Adenosine 3'-monophosphate

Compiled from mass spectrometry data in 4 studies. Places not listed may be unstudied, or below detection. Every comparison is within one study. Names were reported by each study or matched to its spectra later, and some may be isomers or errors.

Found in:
- A549 cells (Homo sapiens) — 1 study
- A549 cells (Homo sapiens with Rickettsia parkeri) — 1 study
- urine (Homo sapiens) — 1 study
- flag leaf (Oryza sativa) — 1 study
- leaf (Oryza sativa) — 1 study